Title: 5564161 Stress-induced-phosphoprotein 1 in Aedes aegypti

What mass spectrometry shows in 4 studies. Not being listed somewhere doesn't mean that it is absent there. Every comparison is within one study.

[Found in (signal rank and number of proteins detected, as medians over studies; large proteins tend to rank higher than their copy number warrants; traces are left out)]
• testis (Aedes aegypti with Wolbachia pipientis) — rank 130 of 2400 (1 study)
• Aag-2 cells — rank 230 of 1400 (1 study)
• embryo (Aedes aegypti with Wolbachia pipientis) — rank 250 of 1000 (1 study)
• adult female — rank 200 of 450 (1 study)
• midgut — rank 500 of 2900 (1 study)
• larva — rank 410 of 860 (1 study)